Title: Trypanosoma cruzi EF-hand domain-containing protein (C4B63_39g354)

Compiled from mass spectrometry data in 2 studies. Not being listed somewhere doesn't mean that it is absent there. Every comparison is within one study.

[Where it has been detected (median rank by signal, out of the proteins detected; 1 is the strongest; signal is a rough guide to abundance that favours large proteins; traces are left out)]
• cultured cells | no. 1300 of 3200 (1 study)
• trypomastigotes | no. 1400 of 2300 (1 study)

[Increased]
• Trypanosoma cruzi Sylvio X10 metacyclic trypomastigotes purified from culture vs Trypanosoma cruzi Sylvio X10 epimastigotes from axenic culture | metacyclic trypomastigotes vs epimastigotes | 3.4× (n=4)
• Trypanosoma cruzi Sylvio X10 cell culture-derived trypomastigotes from infected H9-C2 cardiomyocyte cultures vs Trypanosoma cruzi Sylvio X10 epimastigotes from axenic culture | cell-derived trypomastigotes vs epimastigotes | 2.1× (n=4)